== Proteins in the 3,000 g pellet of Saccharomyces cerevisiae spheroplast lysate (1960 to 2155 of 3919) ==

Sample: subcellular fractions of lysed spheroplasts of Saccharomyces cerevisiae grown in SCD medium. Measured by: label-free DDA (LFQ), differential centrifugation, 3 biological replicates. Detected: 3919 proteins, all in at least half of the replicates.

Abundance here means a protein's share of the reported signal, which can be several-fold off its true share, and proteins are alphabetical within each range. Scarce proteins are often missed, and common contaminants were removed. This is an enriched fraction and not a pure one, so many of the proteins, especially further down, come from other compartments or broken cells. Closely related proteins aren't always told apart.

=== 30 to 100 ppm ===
Adenine deaminase (AAH1): usual location: cytoplasm and nucleus; Phosphoribosylaminoimidazole-succinocarboxamide synthase (ADE1); Phosphoribosylaminoimidazole carboxylase (ADE2); ATPase expression protein 1, mitochondrial (AEP1): usual location: mitochondrion; Mitochondrial aspartate-glutamate transporter AGC1 (AGC1): usual location: mitochondrion; Altered inheritance of mitochondria protein 39, mitochondrial (AIM39): usual location: mitochondrion; Actin-interacting protein 1 (AIP1): usual location: cytoplasm and cytoskeleton; Palmitoyltransferase AKR1 (AKR1): usual location: early endosome membrane and Golgi; UDP-N-acetylglucosamine transferase subunit ALG13 (ALG13): usual location: endoplasmic reticulum; Autophagy-related protein 21 (ATG21): usual location: cytoplasm and vacuole; Mitochondrial inner membrane protease ATP23 (ATP23): usual location: mitochondrion; Valine amino-acid permease (BAP3): usual location: membrane; Protein BCP1 (BCP1): usual location: cytoplasm and nucleus; (R,R)-butanediol dehydrogenase (BDH1): usual location: cytoplasm; Bud neck protein 5 (BNI5): usual location: cytoplasm and bud neck; E3 ubiquitin-protein ligase BRE1 (BRE1): usual location: nucleus; Inhibitory regulator protein BUD2/CLA2 (BUD2); Bud site selection protein 22 (BUD22): usual location: nucleus; Arginase (CAR1); Cytochrome B pre-mRNA-processing protein 1 (CBP1): usual location: mitochondrion; Cytochrome B translational activator CBS2 (CBS2): usual location: mitochondrion; Cell division control protein 31 (CDC31): usual location: nucleus and cytoplasm; General negative regulator of transcription subunit 2 (CDC36): usual location: cytoplasm and nucleus; Cell division control protein 53 (CDC53): usual location: cytoplasm and nucleus; Protein CFT1 (CFT1): usual location: nucleus.
Serine/threonine-protein kinase CLA4 (CLA4); Calcineurin subunit B (CNB1); Exportin-1 (CRM1): usual location: nucleus and cytoplasm; Calcium permeable stress-gated cation channel 1 (CSC1): usual location: membrane; Endochitinase (CTS1): usual location: secreted and cell wall; Cu(2+) suppressing and bleomycin sensitive protein 1 (CUB1): usual location: cytoplasm and nucleus; Copper metallothionein 1-2 (CUP1-2/CUP1-1); Cytochrome c mitochondrial import factor CYC2 (CYC2): usual location: mitochondrion; ATP-dependent RNA helicase DBP6 (DBP6): usual location: nucleus and nucleolus; Mannan endo-1,6-alpha-mannosidase DFG5 (DFG5): usual location: cell membrane; Dihydrofolate reductase (DFR1); Serine--tRNA ligase, mitochondrial (DIA4): usual location: mitochondrion; Exosome complex exonuclease DIS3 (DIS3): usual location: cytoplasm and mitochondrion; Diacylglycerol pyrophosphate phosphatase 1 (DPP1): usual location: vacuole; ATP-dependent RNA helicase DRS1 (DRS1): usual location: nucleus and nucleolus; Exoribonuclease II, mitochondrial (DSS1): usual location: mitochondrion; Shuttling pre-60S factor ECM1 (ECM1): usual location: nucleus and nucleolus; rRNA-processing protein EFG1 (EFG1): usual location: nucleus and nucleolus; Actin cytoskeleton-regulatory complex protein END3 (END3): usual location: cell membrane and endosome membrane; Essential nuclear protein 1 (ENP1): usual location: cytoplasm and nucleus; Mevalonate kinase (ERG12): usual location: cytoplasm and cytosol; Exocyst complex component EXO84 (EXO84): usual location: cytoplasmic vesicle and secretory vesicle; rRNA-processing protein FCF2 (FCF2): usual location: nucleus and nucleolus; Ferulic acid decarboxylase 1 (FDC1): usual location: cytoplasm; Putative flavin carrier protein 3 (FLC3): usual location: endoplasmic reticulum.
Protein FMP27, mitochondrial (FMP27): usual location: cell membrane and endoplasmic reticulum; Protein FMP32, mitochondrial (FMP32): usual location: mitochondrion and membrane; Protein adenylyltransferase SelO, mitochondrial (FMP40): usual location: mitochondrion; Putative redox protein FMP46, mitochondrial (FMP46): usual location: mitochondrion; GTP cyclohydrolase 1 (FOL2); Dihydrofolate synthetase (FOL3): usual location: cytoplasm; Fumarate reductase 1 (FRD1): usual location: cytoplasm; Iron transporter FTH1 (FTH1): usual location: vacuole; Translation initiation factor eIF2B subunit delta (GCD2): usual location: cytoplasm and cytosol; Translation initiation factor eIF2B subunit beta (GCD7): usual location: cytoplasm and cytosol; Glycerol 2-dehydrogenase (NADP(+)) (GCY1): usual location: cytoplasm; Genetic interactor of prohibitins 3, mitochondrial (GEP3): usual location: mitochondrion; Prefoldin subunit 4 (GIM3); Prefoldin subunit 5 (GIM5); GLC7-interacting protein 4 (GIP4): usual location: cytoplasm; Guanine nucleotide-binding protein alpha-2 subunit (GPA2): usual location: cell membrane; Glutathione peroxidase-like peroxiredoxin 2 (GPX2): usual location: cytoplasm and nucleus; Monothiol glutaredoxin-6 (GRX6): usual location: vacuole; Bis(5'-adenosyl)-triphosphatase (HNT2): usual location: cytoplasm and nucleus; Mitogen-activated protein kinase HOG1 (HOG1): usual location: cytoplasm and nucleus; Protein HOL1 (HOL1): usual location: membrane; THO complex subunit HPR1 (HPR1): usual location: nucleus; Serine/arginine (SR)-type shuttling mRNA binding protein HRB1 (HRB1): usual location: cytoplasm and nucleus; ERAD-associated E3 ubiquitin-protein ligase HRD1 (HRD1): usual location: endoplasmic reticulum; NAD-dependent protein deacetylase HST1 (HST1): usual location: nucleus.
ISWI chromatin-remodeling complex ATPase ISW2 (ISW2): usual location: nucleus; Importin beta-like protein KAP120 (KAP120): usual location: cytoplasm and nucleus; Pheromone-processing carboxypeptidase KEX1 (KEX1): usual location: Golgi; Target of rapamycin complex 1 subunit KOG1 (KOG1): usual location: cell membrane and vacuole; Lipid droplet organization protein LDO45 (LDO45): usual location: endoplasmic reticulum and lipid droplet; Large subunit GTPase 1 (LSG1): usual location: cytoplasm; Low molecular weight phosphotyrosine protein phosphatase (LTP1): usual location: cytoplasm; Signal transduction protein MDG1 (MDG1): usual location: cell membrane; Mitochondrial division protein 1 (MDV1): usual location: mitochondrion; DNA polymerase gamma (MIP1): usual location: mitochondrion; Mitochondrial intermembrane space cysteine motif-containing protein MIX14 (MIX14): usual location: mitochondrion; Mitochondrial intermembrane space cysteine motif-containing protein MIX23 (MIX23): usual location: mitochondrion; Maintenance of mitochondrial morphology protein 1 (MMM1): usual location: endoplasmic reticulum; Mitochondrial metal transporter 2 (MMT2): usual location: mitochondrion; Protein MON2 (MON2): usual location: Golgi; General negative regulator of transcription subunit 4 (MOT2): usual location: cytoplasm and nucleus; Mitochondrial pyruvate carrier 3 (MPC3): usual location: mitochondrion; Spindle pole body assembly component MPS3 (MPS3): usual location: nucleus and cytoplasm; Uncharacterized protein MRP8 (MRP8): usual location: cytoplasm; DNA mismatch repair protein MSH6 (MSH6): usual location: nucleus; Maintenance of telomere capping protein 1 (MTC1): usual location: cytoplasm and cytoplasmic vesicle; Peptide methionine sulfoxide reductase (MXR1); N-terminal acetyltransferase A complex subunit NAT1 (NAT1): usual location: cytoplasm; N-terminal acetyltransferase B complex catalytic subunit NAT3 (NAT3): usual location: cytoplasm; Nuclear control of ATPase protein 2 (NCA2): usual location: mitochondrion.
Negative cofactor 2 complex subunit beta (NCB2): usual location: nucleus; Phospholipid-transporting ATPase NEO1 (NEO1): usual location: endosome membrane and Golgi; Non-histone protein 10 (NHP10): usual location: nucleus; Nonsense-mediated decay protein 4 (NMD4): usual location: cytoplasm; Nucleolar complex protein 14 (NOP14): usual location: nucleus and nucleolus; Ribosome biogenesis protein NOP53 (NOP53): usual location: nucleus and nucleolus; Nuclear protein localization protein 4 (NPL4): usual location: cytoplasm and perinuclear region; Nuclear rim protein 1 (NUR1): usual location: nucleus; Nucleus-vacuole junction protein 1 (NVJ1): usual location: nucleus; Actin cytoskeleton-regulatory complex protein PAN1 (PAN1): usual location: cell membrane and endosome membrane; ATP-dependent permease PDR15 (PDR15): usual location: membrane; Protein PEA2 (PEA2); E3 ubiquitin-protein ligase PEP5 (PEP5): usual location: vacuole; Protein PET54 (PET54): usual location: mitochondrion; Peroxisomal membrane protein PEX15 (PEX15): usual location: peroxisome and endoplasmic reticulum; Prefoldin subunit 1 (PFD1): usual location: cytoplasm; 4-nitrophenylphosphatase (PHO13); DNA polymerase alpha subunit B (POL12): usual location: nucleus; Poly(A) ribonuclease POP2 (POP2): usual location: cytoplasm and nucleus; Polyphosphatase (PPX1); Glutamate 5-kinase (PRO1): usual location: cytoplasm; Pre-mRNA-processing protein 45 (PRP45): usual location: nucleus; Cell wall mannoprotein PST1 (PST1): usual location: cell membrane and secreted; Protein phosphatase 2C homolog 2 (PTC2): usual location: nucleus and cytoplasm; Protein PUN1 (PUN1): usual location: cell membrane.
Bud site selection protein RAX1 (RAX1): usual location: cell membrane and bud neck; Ribosome-interacting GTPase 2 (RBG2): usual location: cytoplasm; rRNA processing protein RCL1 (RCL1): usual location: nucleus and nucleolus; 25S rRNA (cytosine(2278)-C(5))-methyltransferase (RCM1): usual location: nucleus and nucleolus; Oligoribonuclease, mitochondrial (REX2): usual location: mitochondrion; RNA exonuclease 4 (REX4): usual location: nucleus; Replication factor C subunit 3 (RFC3): usual location: nucleus; Serine/threonine-protein kinase RIO1 (RIO1): usual location: cytoplasm; Ribosome biogenesis ATPase RIX7 (RIX7): usual location: nucleus and nucleolus; Sporulation protein RMD1 (RMD1): usual location: cytoplasm; DNA-directed RNA polymerase II subunit RPB7 (RPB7): usual location: nucleus and cytoplasm; DNA-directed RNA polymerase III subunit RPC4 (RPC53): usual location: nucleus; DNA damage-responsive transcriptional repressor RPH1 (RPH1): usual location: nucleus; Required for respiratory growth protein 9, mitochondrial (RRG9): usual location: mitochondrion; Ribosomal RNA-processing protein 7 (RRP7): usual location: nucleus and nucleolus; Ribosome maturation protein SDO1 (SDO1): usual location: cytoplasm and nucleus; Protein transport protein SEC20 (SEC20): usual location: endoplasmic reticulum; ADP-ribosylation factor guanine nucleotide-exchange factor SEC7 (SEC7): usual location: cytoplasm and Golgi; 26S proteasome complex subunit SEM1 (SEM1); Helicase SEN1 (SEN1): usual location: nucleus; tRNA-splicing endonuclease subunit SEN34 (SEN34): usual location: nucleus and endomembrane system; Phosphoserine phosphatase (SER2); SED5-binding protein 2 (SFB2): usual location: cytoplasm and Golgi; Protein arginine N-methyltransferase SFM1 (SFM1): usual location: cytoplasm; Sedoheptulose 1,7-bisphosphatase (SHB17): usual location: cytoplasm and nucleus.
Siderophore iron transporter 1 (SIT1): usual location: endosome membrane; Structural maintenance of chromosomes protein 4 (SMC4): usual location: nucleus and cytoplasm; tRNA-dihydrouridine(20) synthase [NAD(P)+] (SMM1): usual location: cytoplasm and nucleus; Transcription regulatory protein SNF2 (SNF2): usual location: nucleus; Protein SPA2 (SPA2): usual location: cell tip; Transcription elongation factor SPT6 (SPT6): usual location: nucleus and chromosome; Nuclear cap-binding protein complex subunit 1 (STO1): usual location: nucleus and cytoplasm; V-type proton ATPase subunit a, Golgi isoform (STV1): usual location: endosome membrane and Golgi; COMPASS component SWD2 (SWD2): usual location: nucleus and chromosome; Suppressor of yeast profilin deletion (SYP1): usual location: bud neck; Transcription initiation factor TFIID subunit 1 (TAF1): usual location: nucleus; Phosphatidate cytidylyltransferase, mitochondrial (TAM41): usual location: mitochondrion; Target of rapamycin complex 1 subunit TCO89 (TCO89): usual location: cell membrane and vacuole; Polyamine transporter 2 (TPO2): usual location: cell membrane; Twinfilin-1 (TWF1): usual location: cytoplasm and cytoskeleton; Ubiquitin-conjugating enzyme E2 1 (UBC1); E4 ubiquitin-protein ligase UFD2 (UFD2): usual location: cytoplasm and nucleus; Transcriptional regulatory protein UME1 (UME1): usual location: cytoplasm and nucleus; Uridylate kinase (URA6): usual location: cytoplasm and nucleus; U3 small nucleolar RNA-associated protein 14 (UTP14): usual location: nucleus and nucleolus; Vitamin H transporter (VHT1): usual location: cell membrane; Intermembrane lipid transfer protein VPS13 (VPS13): usual location: endosome membrane and mitochondrion; Vacuolar protein sorting-associated protein 35 (VPS35): usual location: membrane; RNA-binding protein VTS1 (VTS1): usual location: cytoplasm and cytosol; Protein WHI3 (WHI3).
Clathrin coat assembly protein AP180B (YAP1802): usual location: bud and bud neck; Pyridoxal phosphate homeostasis protein (YBL036C): usual location: cytoplasm and nucleus; Uncharacterized protein YBL059W (YBL059W): usual location: mitochondrion; Alkaline ceramidase YDC1 (YDC1): usual location: endoplasmic reticulum; Uncharacterized mitochondrial outer membrane protein YDR381C-A (YDR381C-A): usual location: mitochondrion; Mitochondrial nicotinamide adenine dinucleotide transporter 2 (YEA6): usual location: mitochondrion; Uncharacterized protein YEL043W (YEL043W); Ankyrin repeat-containing protein YGL242C (YGL242C); Uncharacterized GTP-binding protein YGR210C (YGR210C); Uncharacterized protein YHR127W (YHR127W); Uncharacterized protein YIL002W-A (YIL002W-A); Protein YIP4 (YIP4): usual location: Golgi; Prefoldin subunit 6 (YKE2): usual location: nucleus; Probable pseudouridine-5'-phosphatase YKL033W-A (YKL033W-A); Obg-like ATPase homolog (YLF2): usual location: mitochondrion; Uncharacterized SVF1-like protein YLR225C (YLR225C): usual location: cytoplasm; Uncharacterized protein YLR257W (YLR257W): usual location: cytoplasm; Uncharacterized protein YMR315W (YMR315W); UPF0744 protein YSC83 (YSC83): usual location: mitochondrion; Membrane-anchored lipid-binding protein YSP2 (YSP2): usual location: mitochondrion and endoplasmic reticulum; Zinc-regulated transporter 1 (ZRT1): usual location: membrane.